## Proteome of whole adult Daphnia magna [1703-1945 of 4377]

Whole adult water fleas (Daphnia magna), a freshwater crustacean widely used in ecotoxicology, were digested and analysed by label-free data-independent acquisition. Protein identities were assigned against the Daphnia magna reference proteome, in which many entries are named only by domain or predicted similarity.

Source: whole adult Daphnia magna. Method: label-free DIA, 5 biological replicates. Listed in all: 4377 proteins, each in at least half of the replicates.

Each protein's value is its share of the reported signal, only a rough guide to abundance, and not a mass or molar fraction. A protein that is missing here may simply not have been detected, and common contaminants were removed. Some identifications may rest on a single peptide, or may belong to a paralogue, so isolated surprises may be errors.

* APZ42_029236 – Putative Ribosomal L1 domain-containing protein; 55 ppm
* APZ42_018987 – Polyadenylate-binding protein-interacting protein; 55 ppm
* APZ42_019650 – 1,2-dihydroxy-3-keto-5-methylthiopentene dioxygenase; 55 ppm
* APZ42_026156 – EMI domain-containing 1-like protein; 55 ppm
* APZ42_034337 – Nuclear pore glycoprotein p62; 55 ppm
* EOG090X080R – Deoxyribonuclease TATDN1; 55 ppm
* APZ42_024015 – Glyoxylate reductase/hydroxypyruvate reductase; 55 ppm
* APZ42_031915 – Alpha-N-acetylglucosaminidase; 55 ppm
* APZ42_019007 – Tubulin alpha-1 chain; 55 ppm
* APZ42_013597 – Imidazolonepropionate hydrolase; 54 ppm
* APZ42_020451 – Guanine nucleotide-binding protein G(I) alpha-1 subunit; 54 ppm
* EOG090X0GPB – EOG090X0GPB; 54 ppm
* APZ42_019039 – Alpha-type protein kinase domain-containing protein; 54 ppm
* APZ42_023676 – Armadillo segment polarity protein; 54 ppm
* APZ42_010968 – Integrase_H2C2 domain-containing protein; 54 ppm
* APZ42_020417 – Drebrin-like protein; 54 ppm
* APZ42_011188 – Putative Chitin deacetylase 5; 54 ppm
* APZ42_014819 – Nuclear autoantigenic sperm protein; 54 ppm
* EOG090X0489 – Pre-mRNA-processing factor 19; 54 ppm
* APZ42_012836 – Apolipophorins; 54 ppm
* APZ42_015813 – UPF0545 protein; 54 ppm, found in 4 of 5
* APZ42_026546 – FHA domain-containing protein; 54 ppm
* APZ42_028233 – HECT-type E3 ubiquitin transferase; 54 ppm
* APZ42_029504 – Twinfilin; 54 ppm
* APZ42_023127 – Mitogen-activated protein kinase; 54 ppm
* EOG090X0A5G – Cytochrome b5 domain-containing protein; 54 ppm
* APZ42_016052 – Dipeptidase; 54 ppm
* APZ42_014754 – Transcription initiation factor IIA subunit; 54 ppm
* APZ42_020981 – Disks large 1 tumor suppressor protein; 54 ppm
* APZ42_017446 – Aminoglycoside phosphotransferase domain-containing protein 1; 54 ppm
* APZ42_033594 – Paralyzed arrest AT two-FolD protein 6; 54 ppm
* APZ42_015983 – Programmed cell death protein 5; 53 ppm
* APZ42_014636 – Uncharacterized protein; 53 ppm
* APZ42_011794 – Kelch domain-containing protein 10; 53 ppm
* APZ42_003414 – Calcium-binding mitochondrial carrier protein Aralar1; 53 ppm
* APZ42_011797 – Putative DAZ-associated protein 1; 53 ppm
* APZ42_016481 – Uncharacterized protein; 53 ppm
* APZ42_020867 – Sorting nexin; 53 ppm
* APZ42_030079 – Aminomethyltransferase; 53 ppm
* APZ42_016092 – Glutaredoxin-2, mitochondrial; 53 ppm
* APZ42_011041 – Nedd8-conjugating enzyme Ubc12; 53 ppm
* APZ42_010946 – Motile sperm domain-containing protein 2; 53 ppm
* APZ42_017650 – Histone-binding protein Caf1; 53 ppm
* APZ42_025542 – Cytosolic Fe-S cluster assembly factor NUBP1 homolog; 53 ppm
* APZ42_016990 – ABC transporter; 53 ppm
* EOG090X0C5B – Zinc finger CCCH domain-containing protein 15; 53 ppm
* APZ42_018567 – Multiple coagulation factor deficiency protein 2; 53 ppm
* APZ42_020983 – Malate synthase; 53 ppm
* APZ42_029449 – Gliomedin-like protein; 53 ppm
* APZ42_018131 – Ribosomal protein S6 kinase; 53 ppm
* APZ42_028521 – Carboxylic ester hydrolase; 53 ppm
* APZ42_032876 – Membrane glycoprotein lig-1; 53 ppm
* APZ42_030515 – Folate receptor gamma; 53 ppm
* APZ42_033989 – Uncharacterized protein; 53 ppm
* APZ42_023824 – Choline/ethanolaminephosphotransferase 1; 53 ppm
* APZ42_030714 – LETM1 and EF-hand domain-containing protein anon-60Da; 53 ppm
* APZ42_018491 – Glutamate carboxypeptidase; 52 ppm
* APZ42_008915 – Carboxypeptidase B; 52 ppm, found in 3 of 5
* APZ42_031989 – Uncharacterized protein; 52 ppm
* APZ42_020544 – Putative Latent-transforming growth factor beta-binding protein 3; 52 ppm
* APZ42_018664 – 63 kDa sperm flagellar membrane protein; 52 ppm
* APZ42_007391 – Uncharacterized protein; 52 ppm
* APZ42_025800 – Polyadenylate-binding protein-interacting protein 2B; 52 ppm
* APZ42_013225 – Tubulin-folding cofactor B; 52 ppm
* APZ42_033665 – Putative rRNA-processing protein EBP2; 52 ppm
* APZ42_031485 – Oviductin; 52 ppm
* APZ42_024151 – DnaJ homolog subfamily C member 2; 52 ppm
* APZ42_030890 – Gamma-glutamyl transpeptidase; 52 ppm
* APZ42_022510 – Hepatocyte growth factor-regulated tyrosine kinase substrate; 52 ppm
* APZ42_013321 – Putative Syntaxin; 52 ppm, found in 4 of 5
* APZ42_005470 – Putative DNA-directed RNA polymerase subunit beta; 52 ppm
* APZ42_021854 – Leucine-rich repeat-containing protein; 52 ppm
* APZ42_019437 – Acidic mammalian chitinase; 52 ppm, found in 4 of 5
* APZ42_024960 – Uncharacterized protein; 52 ppm
* APZ42_029725 – Calbindin-32; 51 ppm
* APZ42_017439 – Chitin-binding type-2 domain-containing protein; 51 ppm, found in 4 of 5
* APZ42_029382 – Uncharacterized protein; 51 ppm, found in 4 of 5
* APZ42_017343 – Putative Complement C1q tumor necrosis factor-related protein 4; 51 ppm
* APZ42_033120 – Chorion peroxidase; 51 ppm, found in 4 of 5
* APZ42_029642 – Probable U3 small nucleolar RNA-associated protein 11; 51 ppm
* APZ42_024107 – Dynein light intermediate chain; 51 ppm
* APZ42_018237 – ANK_REP_REGION domain-containing protein; 51 ppm
* APZ42_015724 – AP-3 complex subunit beta; 51 ppm
* APZ42_019647 – Syntaxin; 51 ppm
* APZ42_014018 – General transcription factor IIF subunit; 51 ppm
* APZ42_032658 – Uncharacterized protein; 51 ppm
* APZ42_020656 – Phosphatidylinositol transfer protein beta; 51 ppm
* APZ42_015077 – Nuclear pore protein; 51 ppm
* APZ42_031870 – F-spondin; 51 ppm
* APZ42_030745 – Ubiquitin-conjugating enzyme E2 H; 51 ppm
* EOG090X0O5J – EOG090X0O5J; 51 ppm
* APZ42_016482 – Golgi apparatus protein; 51 ppm
* APZ42_023440 – Catenin Delta-2; 51 ppm
* APZ42_011719 – Caspase-8; 51 ppm
* APZ42_012358 – ATP-binding cassette sub-family F member; 51 ppm
* APZ42_020554 – Dehydrogenase/reductase SDR family member 11; 50 ppm
* APZ42_029281 – Transformer-2-like protein; 50 ppm
* EOG090X0OQY – Signal recognition particle 9 kDa protein; 50 ppm
* APZ42_015140 – Putative Eukaryotic translation initiation factor 4 gamma 2; 50 ppm
* APZ42_028261 – Opossum; 50 ppm
* APZ42_018948 – Peptidase S1 domain-containing protein; 50 ppm
* APZ42_029836 – Titin; 50 ppm
* APZ42_019639 – Double oxidase: two peroxidase domains; 50 ppm
* APZ42_022630 – S5A_REDUCTASE domain-containing protein; 50 ppm
* APZ42_029900 – Polypeptide N-acetylgalactosaminyltransferase; 50 ppm
* APZ42_019136 – Parahox neighbor; 50 ppm
* APZ42_031702 – Beta-galactosidase; 50 ppm
* APZ42_028201 – Uncharacterized protein; 50 ppm, found in 4 of 5
* APZ42_022859 – BCL2-associated athanogene 6; 50 ppm
* APZ42_013335 – Cystatin; 50 ppm
* APZ42_028078 – Putative Na/H exchange regulatory cofactor NHE-RF1; 49 ppm
* EOG090X09EZ – EOG090X09EZ; 49 ppm
* APZ42_011673 – Methyltransferase 7A-like protein; 49 ppm
* APZ42_018187 – Putative Nck-associated protein 5 nap-5 peripheral clock protein; 49 ppm, found in 4 of 5
* APZ42_027288 – Complex I-B8; 49 ppm
* APZ42_016109 – Serine/threonine protein kinase; 49 ppm
* APZ42_030709 – Leucine zipper-EF-hand-containing transmembrane protein 1; 49 ppm
* APZ42_013213 – Uncharacterized protein; 49 ppm
* APZ42_025439 – Putative TBC1 domain family member; 49 ppm, found in 3 of 5
* APZ42_014482 – Uncharacterized protein; 49 ppm
* APZ42_014911 – Glucose 1,6-bisphosphate synthase; 49 ppm
* APZ42_019730 – La-related 4B-like protein; 49 ppm
* APZ42_030014 – Uncharacterized protein; 49 ppm, found in 4 of 5
* APZ42_011275 – Putative Transforming growth factor-beta-induced protein Ig-H3; 49 ppm
* APZ42_018089 – Glycine cleavage system P protein; 49 ppm
* APZ42_022279 – Oxoglutarate dehydrogenase (succinyl-transferring); 49 ppm
* EOG090X0BJA – Ribosome assembly factor mrt4; 49 ppm
* APZ42_031762 – E3 SUMO-protein ligase RanBP2; 48 ppm
* APZ42_010906 – Oxidoreductase HTATIP2; 48 ppm
* APZ42_030592 – Uncharacterized protein; 48 ppm
* APZ42_027142 – Mitochondrial maintenance exonuclease; 48 ppm
* APZ42_019392 – Plexin domain-containing protein 1; 48 ppm
* APZ42_020650 – Transmembrane 9 superfamily member; 48 ppm
* APZ42_020921 – Putative Spectrin beta chain; 48 ppm
* APZ42_031328 – tRNA selenocysteine 1-associated protein 1; 48 ppm
* APZ42_022740 – Short/branched chain specific acyl-CoA dehydrogenase; 48 ppm
* LSM4 – U6 snRNA-associated Sm-like protein LSm4; 48 ppm
* APZ42_012056 – Cuticular protein; 48 ppm
* APZ42_024398 – Licorne; 48 ppm
* APZ42_019827 – Chymase; 48 ppm
* APZ42_014874 – Proteasome inhibitor PI31 subunit; 48 ppm
* APZ42_020789 – Estradiol 17-beta-dehydrogenase 12-B; 48 ppm
* APZ42_027469 – Putative Blistery; 48 ppm
* APZ42_017870 – Oxidation resistance protein 1; 48 ppm
* APZ42_014592 – Telomere length regulation protein TEL2 homolog; 48 ppm
* APZ42_029456 – Dipeptidase; 47 ppm
* APZ42_013175 – Enhancer of mRNA-decapping protein; 47 ppm
* APZ42_024201 – AP-1 complex subunit gamma; 47 ppm
* APZ42_023753 – Mitoferrin-1; 47 ppm
* APZ42_021712 – OHCU_decarbox domain-containing protein; 47 ppm
* APZ42_018566 – 1,5-anhydro-D-fructose reductase; 47 ppm
* APZ42_020982 – Miniature spindles-like protein; 47 ppm
* APZ42_023709 – Alkaline phosphatase; 47 ppm
* APZ42_015701 – Uncharacterized protein; 47 ppm
* APZ42_031015 – Sex lethal; 47 ppm
* APZ42_012426 – 1-acyl-sn-glycerol-3-phosphate acyltransferase gamma; 47 ppm
* APZ42_023626 – Ribosomal protein S6 kinase; 47 ppm
* APZ42_022460 – Beta lactamase domain; 47 ppm
* APZ42_010831 – Transporter; 47 ppm
* APZ42_013318 – Glutamate carrier 1; 47 ppm
* APZ42_031384 – Farnesyl pyrophosphate synthase; 47 ppm
* APZ42_018805 – Peptidyl-prolyl cis-trans isomerase; 47 ppm
* APZ42_033874 – Non-specific serine/threonine protein kinase; 46 ppm
* APZ42_012183 – Monocarboxylate transporter 3; 46 ppm
* APZ42_011796 – Clustered mitochondria protein homolog; 46 ppm
* APZ42_030595 – Uncharacterized protein; 46 ppm
* APZ42_002072 – Lupus LA protein sjogren Syndrome type B antigen LA/SS-B; 46 ppm
* APZ42_022681 – Adenosylhomocysteinase; 46 ppm
* APZ42_016491 – CUB domain-containing protein; 46 ppm
* APZ42_032856 – Acetyl-coenzyme A synthetase 2, mitochondrial-like protein; 46 ppm
* APZ42_019457 – 39S ribosomal protein L46, mitochondrial; 46 ppm
* APZ42_030523 – 3-ketodihydrosphingosine reductase; 46 ppm
* APZ42_016943 – Lysosomal alpha-glucosidase; 46 ppm
* APZ42_018311 – Muscle-specific-like protein; 46 ppm
* APZ42_025868 – Aminoacyl-tRNA hydrolase; 46 ppm
* APZ42_032866 – Bestrophin homolog; 46 ppm
* APZ42_017015 – Kynurenine/alpha-aminoadipate aminotransferase, mitochondrial; 46 ppm
* APZ42_034338 – Phospholipid scramblase; 46 ppm
* APZ42_011249 – Cuticular protein analogous to peritrophins 1-H; 46 ppm
* APZ42_026623 – Group XV phospholipase A2; 46 ppm
* APZ42_024907 – Glycosyltransferase 25 family member; 46 ppm
* APZ42_019454 – Apolipoprotein D; 46 ppm
* APZ42_023455 – Charged multivesicular body protein; 46 ppm
* EOG090X00RJ – 116 kDa U5 small nuclear ribonucleoprotein component; 46 ppm
* APZ42_024870 – C-factor; 46 ppm
* APZ42_020653 – Ribosome biogenesis regulatory protein; 46 ppm
* APZ42_023799 – Angiotensin-converting enzyme; 46 ppm
* APZ42_034050 – Acid ceramidase; 46 ppm
* APZ42_021042 – Membrane glycoprotein lig-1; 46 ppm
* APZ42_016705 – Galactokinase; 45 ppm
* APZ42_022509 – Phosphoribosyl pyrophosphate synthase-associated protein; 45 ppm
* APZ42_019901 – Synaptotagmin 2 variant 2-like protein; 45 ppm
* APZ42_018343 – Putative Heterogeneous nuclear ribonucleoprotein H; 45 ppm
* APZ42_014885 – Acetyl-CoA deacylase; 45 ppm
* APZ42_020223 – Mitochondrial fission 1 protein; 45 ppm
* APZ42_033631 – PH domain-containing protein; 45 ppm
* LSM8 – U6 snRNA-associated Sm-like protein LSm8; 45 ppm
* EOG090X04MD – Mannosyltransferase; 45 ppm
* APZ42_017876 – FAD-dependent oxidoreductase domain-containing protein; 45 ppm
* APZ42_026234 – Integrin alpha-PS1; 45 ppm
* APZ42_022794 – Peroxisomal N(1)-acetyl-spermine/spermidine oxidase; 45 ppm
* APZ42_024864 – L-lactate dehydrogenase; 45 ppm
* APZ42_022792 – Glutamate decarboxylase; 45 ppm
* APZ42_028672 – Oxysterol-binding protein; 45 ppm
* APZ42_016099 – AP complex subunit sigma; 45 ppm
* APZ42_028676 – RNA-binding protein with serine-rich domain; 45 ppm
* APZ42_012420 – Ras-related protein Rab-8A; 45 ppm
* APZ42_020550 – Adenylosuccinate lyase; 45 ppm
* APZ42_019265 – Protein YIPF; 45 ppm
* APZ42_028322 – Lon protease homolog, mitochondrial; 45 ppm
* APZ42_029333 – Troponin C; 45 ppm
* APZ42_026810 – Aminopeptidase; 45 ppm
* APZ42_019645 – Cytosol aminopeptidase; 45 ppm
* APZ42_025954 – Guanine nucleotide binding protein, beta subunit; 45 ppm
* APZ42_021758 – Superoxide dismutase; 45 ppm
* APZ42_016049 – Dipeptidase; 44 ppm
* APZ42_028089 – GCS light chain; 44 ppm
* APZ42_020973 – Putative RNA-binding motif, single-stranded-interacting protein 3; 44 ppm
* APZ42_014856 – Diphthine methyl ester synthase; 44 ppm
* APZ42_023764 – Csl4; 44 ppm
* APZ42_032930 – Uncharacterized protein; 44 ppm
* APZ42_026380 – Proteasome subunit beta; 44 ppm
* APZ42_022746 – Testin; 44 ppm
* EOG090X07AW – EOG090X07AW; 44 ppm
* APZ42_026378 – Chorion peroxidase; 44 ppm
* APZ42_014894 – Uncharacterized protein; 44 ppm
* APZ42_029600 – Class b scavenger receptor cd36 domain; 44 ppm
* EOG090X09U7 – EOG090X09U7; 44 ppm
* APZ42_021840 – Cytochrome b-c1 complex subunit 10; 44 ppm
* APZ42_029245 – Nicalin; 44 ppm
* APZ42_026045 – 5_nucleotid_C domain-containing protein; 44 ppm
* APZ42_032857 – DNA damage-binding protein 1; 44 ppm
* APZ42_020710 – Putative EH domain-containing protein 2; 44 ppm
* APZ42_015343 – GDP-D-mannose dehydratase; 44 ppm
* APZ42_013364 – Sulfotransferase 4A1; 44 ppm
* APZ42_013217 – Protein LLP; 44 ppm
* APZ42_030671 – Acyl-CoA synthetase long-chain; 44 ppm
* APZ42_015898 – Serine hydrolase; 44 ppm
* APZ42_014477 – Uncharacterized protein; 44 ppm
* APZ42_005137 – Putative Lysosomal alpha-glucosidase; 43 ppm
* APZ42_033119 – Chorion peroxidase; 43 ppm
* APZ42_029389 – Cuticle protein; 43 ppm
* APZ42_026446 – Kynurenine formamidase; 43 ppm